# Gallus gallus NCAPD2 (Condensin complex subunit 1)

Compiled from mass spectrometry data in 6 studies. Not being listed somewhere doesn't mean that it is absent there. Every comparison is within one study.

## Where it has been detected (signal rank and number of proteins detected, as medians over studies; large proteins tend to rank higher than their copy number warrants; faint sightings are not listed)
  bursa of Fabricius (Gallus gallus with Reticuloendotheliosis virus) | rank 290 of 5600 (1 study)
  DT40 cells | rank 520 of 5100 (2 studies, 230 to 820)
  midbrain | rank 760 of 5800 (1 study)
  chondrogenic micromass culture | rank 1100 of 5900 (1 study)

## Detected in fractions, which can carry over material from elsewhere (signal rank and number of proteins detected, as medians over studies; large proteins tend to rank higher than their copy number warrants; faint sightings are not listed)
  cultured cells, chromosome scaffold | rank 6 of 99 (1 study)
  DT40 cells, chromatin | rank 1100 of 4200 (1 study)

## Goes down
  chondrogenic micromass cultures from chicken embryonic limb bud chondroprogenitor cells | day 15 vs day 1 of chondrogenic culture | 8× (n=3)
  chondrogenic micromass cultures from chicken embryonic limb bud chondroprogenitor cells | day 6 vs day 1 of chondrogenic culture | 4.2× (n=3)